# Lipoyl synthase, mitochondrial (LIAS) in Homo sapiens

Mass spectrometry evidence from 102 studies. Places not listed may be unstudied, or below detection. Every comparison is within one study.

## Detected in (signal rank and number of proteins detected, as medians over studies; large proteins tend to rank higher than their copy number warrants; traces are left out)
- iPSC-derived midbrain progenitor cells — rank 2200 of 6700 (1 study)
- occipital artery — rank 2000 of 4200 (1 study)
- left ventricle — rank 2300 of 5000 (3 studies, 1900 to 3900)
- right atrium — rank 2400 of 5200 (2 studies, 2300 to 2500)
- liver — rank 2800 of 6600 (2 studies, 1100 to 4500)
- left atrium — rank 2600 of 5300 (1 study)
- myocardium — rank 2800 of 6000 (1 study)
- heart — rank 2500 of 4200 (1 study)
- KYSE-270 cells — rank 3600 of 8300 (1 study)
- SW480 cells — rank 3900 of 8500 (1 study)
- embryonic stem cells — rank 3500 of 6900 (1 study)
- U937 cells — rank 3600 of 7300 (1 study)
- MIA PaCa-2 cells — rank 4000 of 8600 (1 study)
- iPSC-derived cardiomyocytes — rank 4600 of 11000 (1 study)
- interventricular septum — rank 3300 of 5400 (1 study)
- temporal artery — rank 2900 of 4200 (1 study)
- HCT116 cells — rank 4100 of 8300 (7 studies, 3800 to 5600)
- RC-K8 cells — rank 4100 of 7800 (1 study)
- jejunal enterocytes — rank 3600 of 6200 (1 study)
- LS180 cells — rank 4800 of 11000 (1 study)
- CD4+ T cells — rank 4100 of 7700 (2 studies, 3000 to 5200)
- K562 cells — rank 4000 of 7100 (9 studies, middle half 3900 to 4300)
- LNCaP cells — rank 4200 of 7600 (2 studies, 3600 to 4800)
- RD cells — rank 3400 of 5100 (1 study)
- Huh7 cells (Homo sapiens with SARS coronavirus) — rank 3900 of 6500 (1 study)
- MDA-MB-468 cells — rank 5100 of 11000 (1 study)
- Huh7 cells (Homo sapiens with MERS coronavirus) — rank 4000 of 6900 (1 study)
- prefrontal cortex — rank 4500 of 8500 (1 study)
- Ramos cells — rank 4000 of 6600 (1 study)
- MM.1S cells — rank 4300 of 7600 (2 studies, 3300 to 5400)
- U2OS cells — rank 4400 of 7800 (4 studies, 3400 to 5300)
- cerebral organoids — rank 3900 of 6100 (1 study)
- liver metastasis — rank 4200 of 7000 (1 study)
- GSC456 glioblastoma stem cells — rank 4200 of 7000 (1 study)
- NCI-H2030 cells — rank 4500 of 7900 (1 study)
- OCI-Ly1 cells — rank 4500 of 7900 (1 study)
- AML cells — rank 4300 of 6600 (1 study)
- VL-17A cells — rank 4100 of 6100 (1 study)
- LNCaP AI cells — rank 4400 of 6700 (1 study)
- N/TERT-1 keratinocytes — rank 4400 of 6900 (1 study)
- SK-MEL-2 cells — rank 4800 of 8000 (1 study)
- HAP1 cells — rank 4700 of 7800 (4 studies, 4600 to 5400)
- SU.86.86 cells — rank 4900 of 7900 (1 study)
- Merkel cell carcinoma xenograft tumor (Homo sapiens with Mus musculus) — rank 5700 of 11000 (1 study)
- lymphoma cell lines — rank 5300 of 9100 (1 study)
- NALM-6 cells — rank 5100 of 8100 (1 study)
- prostate cancer organoids — rank 4700 of 7100 (1 study)
- SW620 cells — rank 4800 of 7200 (1 study)
- kidney tubulointerstitium — rank 4700 of 6800 (1 study)
- A-498 cells — rank 5000 of 7400 (1 study)
- Huh7 cells — rank 5000 of 7400 (3 studies, 4100 to 6200)
- Jurkat cells — rank 5100 of 7500 (1 study)
- MCF7 cells — rank 5300 of 7800 (3 studies, 350 to 5700)
- A431 cells — rank 5500 of 7900 (1 study)
- A375 cells — rank 5900 of 9000 (1 study)
- SW1463 cells — rank 5800 of 8600 (1 study)
- HepG2 cells — rank 5700 of 8200 (1 study)
- HEK293 cells — rank 6600 of 11000 (1 study)
- NCI-H660 cells — rank 6100 of 9500 (1 study)
- SK-MEL-28 cells — rank 6600 of 11000 (1 study)
- 1321N1 cells — rank 6700 of 11000 (1 study)
- prostate cancer cells — rank 6400 of 9600 (1 study)
- embryoid bodies — rank 6500 of 9500 (1 study)
- colorectal tumor — rank 7000 of 10000 (1 study)

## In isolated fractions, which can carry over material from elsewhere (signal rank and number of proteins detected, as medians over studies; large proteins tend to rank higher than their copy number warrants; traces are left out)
- K562 cells, mitochondria — rank 540 of 3100 (1 study)

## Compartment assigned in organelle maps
- mitochondrial matrix — HEK293 cells, HCC827 cells, NCI-H322 cells, U251 cells
- mitochondrion — U2OS cells, liver, HEK293 cells
- nucleus (UniProt gives mitochondrion) — NCI-H1568 cells, NCI-H2009 cells, NCI-H727 cells

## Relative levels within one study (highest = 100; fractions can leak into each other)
- haematopoietic and lymphoid cancer cell lines 100, esophagus cancer cell lines 78, prostate cancer cell lines 62, biliary tract cancer cell lines 62, down to stomach cancer cell lines 31
- HCC1419 cells 100, HCC38 cells 92, CAL-51 cells 78, HCC1143 cells 71, down to BT-20 cells 40
- HCC1599 cells 100, BT-549 cells 69, HCC1937 cells 68, HCC2157 cells 67, down to MDA-MB-453 cells 46
- KYSE-270 cells 100, SU.86.86 cells 48, COR-L24 cells 11
- K562 cells 100, NCI-H2030 cells 75, SK-MEL-2 cells 68, Jurkat cells 48, down to SK-MEL-147 cells 26

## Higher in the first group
- EBV infection (2 days) vs uninfected [primary B cells isolated from human peripheral blood and cultured]: 1.4x (n=3)
- EBV infection (4 days) vs uninfected [primary B cells isolated from human peripheral blood and cultured]: 3x (n=3)
- EBV infection (7 days) vs uninfected [primary B cells isolated from human peripheral blood and cultured]: 2.4x (n=3)
- EBV infection (14 days) vs uninfected [primary B cells isolated from human peripheral blood and cultured]: 2.1x (n=3)
- BRG1 knockout after 8 months vs early time point [human HCT116 colorectal cancer cells]: 1.3x (n=2)
- hypoxia (1% O2, 1 week) vs normoxia (21% O2) [human HEK293 wild-type cells]: 1.6x (n=3)
- narciclasine (24 h) vs DMSO [human HMC3 microglial cells]: 1.7x (n=3)
- Torin2 (24 h) vs DMSO [human HMC3 microglial cells]: 1.6x (n=3)
- passage 0 vs day 17 of differentiation [human induced pluripotent stem cells differentiated into keratinocytes in culture]: 1.5x (n=5)
- day 17 of differentiation vs day 0 iPSCs [human Ff-I01 iPSCs differentiated into hepatocyte-like cells in 2D culture]: 2.4x (n=2)
- day 21 of differentiation vs day 0 iPSCs [human Ff-I01 iPSCs differentiated into hepatocyte-like cells in 2D culture]: 2x (n=3)
- PMA vs untreated, in SNORD127-inactivated cells [human K562 cells with SNORD127 gene inactivated]: 1.5x (n=3)
- PMA vs untreated, in SNORD98-inactivated cells [human K562 cells with SNORD98 gene inactivated]: 1.6x (n=4)
- LNCaP prostate cancer cells vs benign RWPE-1 cells, both in MEM [human LNCaP prostate cancer cells vs human RWPE-1 benign prostate epithelial cells]: 2x (n=3)
- rosiglitazone vs DMSO (4 days) [in vitro differentiated human SGBS adipocytes]: 1.9x (n=4)
- rosiglitazone vs DMSO (8 days) [in vitro differentiated human SGBS adipocytes]: 1.9x (n=3)
- 10 µM TBBPS vs DMSO (8 days) [in vitro differentiated human SGBS adipocytes]: 1.7x (n=4)
- 10 µM TCBPA vs DMSO (8 days) [in vitro differentiated human SGBS adipocytes]: 1.6x (n=4)
- 10 µM TCBPS vs DMSO (8 days) [in vitro differentiated human SGBS adipocytes]: 1.8x (n=4)
- differentiation for 10 days vs undifferentiated, wild type [human SH-SY5Y neuroblastoma cells]: 2.6x (n=3)

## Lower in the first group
- covalent PIN1 inhibitor CL41 vs DMSO [cultured human cells]: 1.8x (n=2)
- covalent PIN1 inhibitor CL71 vs DMSO [cultured human cells]: 1.8x (n=2)
- covalent PIN1 inhibitor CL74 vs DMSO [cultured human cells]: 1.3x (n=2)
- embryoid bodies vs iPSCs [embryoid bodies differentiated from human hi12 iPSCs vs human hi12 induced pluripotent stem cells]: 1.4x (n=3)
- polychromatophilic stage vs late basophilic stage [FACS-sorted erythroid cells from in vitro differentiation of human CD34+ hematopoietic stem and progenitor cells]: 2.3x (n=4)
- CB039 (24 h) vs DMSO [human HCT-116 colon cancer cells]: 1.9x (n=4)
- CB093 (24 h) vs DMSO [human HCT-116 colon cancer cells]: 1.9x (n=4)
- chronic heat stress 39 °C for 4 days vs 37 °C, wild type [human HEK293T cells]: 1.7x (n=3)
- chronic heat stress 39 °C for 4 days vs 37 °C, Hsp90α knockout [human HEK293T cells]: 2.1x (n=3)
- acetaminophen vs DMSO vehicle [human HepG2 hepatoma cells]: 2.5x (n=3)
- elesclomol with CuCl2 vs vehicle (DMSO) [human HT-1080 fibrosarcoma cells]: 1.5x (n=3)
- induced hepatocytes vs iPSCs, both control [induced hepatocytes differentiated from human iPSCs in culture vs human induced pluripotent stem cells]: 1.8x (n=5)
- iPSC-derived endothelial cells (day 21) vs undifferentiated iPSCs [human iPSC-derived endothelial cells vs human induced pluripotent stem cells]: quantified only in iPSC (n=3)
- day 3 of neuronal differentiation vs undifferentiated iPSCs [human KOLF2.1J iPSCs differentiated into neurons in culture]: 3.6x (n=5)
- 10 nM R1881 vs ethanol vehicle [human LNCaP cells grown in charcoal-stripped serum medium]: 1.7x (n=3)
- 5 uM brequinar (24 h) vs DMSO [human PaTu-8902 pancreatic cancer cells]: 1.8x (n=3)
- 5 uM brequinar (7 days) vs DMSO [human PaTu-8902 pancreatic cancer cells]: 1.3x (n=3)
- 5 uM brequinar (24 h) vs DMSO [human PaTu-8988T pancreatic cancer cells]: 1.7x (n=3)

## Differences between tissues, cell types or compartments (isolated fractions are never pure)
- membrane/organelle fraction vs cytosol, resting cells [Homo sapiens CD4+ T cells]: 3x higher (n=3)